PP_3382 (Gluconate 2-dehydrogenase cytochrome c subunit), Pseudomonas putida

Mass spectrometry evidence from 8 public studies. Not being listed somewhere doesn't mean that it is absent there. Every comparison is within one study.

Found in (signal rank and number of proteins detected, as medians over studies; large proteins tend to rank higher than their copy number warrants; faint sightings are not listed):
- cultured cells: #650 of 2000 (8 studies, middle half 580 to 810)

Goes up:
- Pseudomonas putida KT2440 carrying an empty vector; 1 g/L isoprenol vs no isoprenol: 2.8× (n=4)
- Pseudomonas putida KT2440 CRISPRi strains engineered for isoprenol production; CRISPRi PP_0368+PP_0751+PP_0812+PP_0815 vs control strain: 1.5× (n=3)
- Pseudomonas putida KT2440 CRISPRi strains engineered for isoprenol production; CRISPRi PP_0368+PP_0812+PP_0813+PP_0815 vs control strain: 1.9× (n=3)
- Pseudomonas putida KT2440 CRISPRi strains engineered for isoprenol production; CRISPRi PP_0368+PP_0812+PP_0815+PP_2136 vs control strain: 1.6× (n=3)
- Pseudomonas putida KT2440 CRISPRi strains engineered for isoprenol production; CRISPRi PP_0812+PP_0815+PP_2136 vs control strain: 1.5× (n=3); this study has 2 more such comparisons

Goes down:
- Pseudomonas putida KT2440 strain HGL0638 cultured in M9 glucose medium; isoprenol vs no isoprenol: 1.9× (n=3)
- Pseudomonas putida KT2440 strain HGL0640 cultured in M9 glucose medium; isoprenol vs no isoprenol: 6.9× (n=3)
- Pseudomonas putida KT2440 wild-type strain cultures; acetate vs glucose as carbon source: quantified only in WT glucose (n=3)
- Pseudomonas putida KT2440 engineered strain 2595; 24 h vs 8 h in tubes: 2.4× (n=3)
- Pseudomonas putida KT2440 engineered strain 2595; 48 h vs 8 h in tubes: 3.6× (n=3)
- rhamnolipid-producing Pseudomonas putida JAG1 (KT2440 derivative) cells grown in M9 mineral medium; acetate vs glucose as sole carbon source: 2.7× (n=5)